Sus scrofa RPL18A – 60S ribosomal protein L18a

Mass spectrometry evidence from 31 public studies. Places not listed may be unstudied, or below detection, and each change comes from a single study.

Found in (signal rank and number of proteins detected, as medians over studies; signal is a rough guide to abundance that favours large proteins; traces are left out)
cecum [no. 180 of 3500 (1 study)]
lung [no. 370 of 6100 (1 study)]
distal colon [no. 280 of 3200 (1 study)]
articular cartilage [no. 120 of 520 (1 study)]
pituitary gland [no. 440 of 6400 (1 study)]
stomach fundus [no. 280 of 2400 (1 study)]
pancreatic ductal organoids [no. 540 of 8300 (1 study)]
pancreas [no. 540 of 6500 (2 studies, 140 to 940)]
liver [no. 590 of 5600 (1 study)]
proximal colon [no. 470 of 3500 (1 study)]
jejunum [no. 480 of 3500 (1 study)]
duodenum [no. 500 of 3500 (1 study)]
ileum [no. 520 of 3300 (1 study)]
granulosa cells [no. 560 of 3700 (2 studies, 460 to 660)]
jejunum (Sus scrofa domesticus with Porcine epidemic diarrhea virus) [no. 350 of 1300 (1 study)]
jejunum [no. 370 of 1300 (1 study)]
peripheral blood mononuclear cells [no. 580 of 2800 (1 study)]
breast [no. 780 of 2200 (1 study)]
airway leukocytes [no. 840 of 2400 (1 study)]
lung [no. 900 of 2800 (2 studies, 440 to 1400)]
IPEC-J2 cells (Sus scrofa with Salmonella enterica) [no. 840 of 2100 (1 study)]
stomach pylorus [no. 1000 of 3000 (1 study)]
artery [no. 880 of 2100 (1 study)]
heart [no. 990 of 2400 (1 study)]
vocal fold [no. 870 of 1600 (1 study)]
IPEC-J2 cells [no. 990 of 2000 (1 study)]
longissimus dorsi muscle [no. 1700 of 5100 (1 study)]
anterior pituitary cells [no. 2000 of 6400 (1 study)]
lung upper lobe [no. 1400 of 2900 (1 study)]
heart left ventricle [no. 1600 of 3500 (1 study)]
skeletal muscle [no. 1500 of 3000 (1 study)]
lung lower lobe [no. 1500 of 3200 (1 study)]
endometrium [no. 2000 of 5100 (1 study)]
kidney [no. 1600 of 3300 (1 study)]
cerebral cortex [no. 2200 of 4600 (1 study)]
caudate nucleus [no. 2600 of 5100 (1 study)]

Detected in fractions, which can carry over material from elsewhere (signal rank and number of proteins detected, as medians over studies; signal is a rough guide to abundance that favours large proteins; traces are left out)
liver, microsomes [no. 270 of 1800 (1 study)]
small intestine, extracellular matrix [no. 210 of 700 (1 study)]
liver, microsomes [no. 420 of 1600 (1 study)]
gastric parietal cells, tubulovesicles [no. 610 of 2400 (1 study)]
gastric parietal cells, stimulation-associated vesicles [no. 670 of 2400 (1 study)]